Title: PBXIP1 PBX homeobox interacting protein 1, Sus scrofa

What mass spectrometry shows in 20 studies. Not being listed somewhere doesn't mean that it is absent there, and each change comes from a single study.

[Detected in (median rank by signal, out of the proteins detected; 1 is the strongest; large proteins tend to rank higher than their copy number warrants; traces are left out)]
• skeletal muscle [rank 95 of 780 (1 study)]
• longissimus dorsi muscle [rank 500 of 5100 (1 study)]
• pituitary gland [rank 610 of 6400 (1 study)]
• anterior pituitary cells [rank 660 of 6400 (1 study)]
• fermented sausage (Sus scrofa with Lactococcus lactis) [rank 490 of 1900 (1 study)]
• granulosa cells [rank 850 of 3100 (1 study)]
• endometrium [rank 1100 of 5100 (1 study)]
• skeletal muscle [rank 740 of 1900 (2 studies, 410 to 1100)]
• caudate nucleus [rank 1400 of 5100 (1 study)]
• cerebral cortex [rank 1300 of 4600 (1 study)]
• pancreatic ductal organoids [rank 1900 of 8300 (1 study)]
• vocal fold [rank 890 of 1600 (1 study)]
• heart left ventricle [rank 1400 of 3500 (1 study)]
• lung [rank 2600 of 6100 (1 study)]
• lung [rank 2300 of 4600 (1 study)]
• cecum [rank 2400 of 3500 (1 study)]
• liver [rank 3100 of 5600 (1 study)]
• pancreas [rank 3600 of 6500 (2 studies, 3200 to 4000)]

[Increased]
• skeletal muscle (tibialis cranialis) of 3.5-month-old pigs; Duchenne muscular dystrophy model (DMD exon 52 deletion) vs wild type: 1.7× (n=3)

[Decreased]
• exudate from pork longissimus lumborum muscle, peptides below 10 kDa; storage at -2 C for 25 days vs fresh: quantified only in fresh (n=3)
• exudate from pork longissimus lumborum muscle, peptides below 10 kDa; storage at 4 C for 15 days vs fresh: quantified only in fresh (n=3)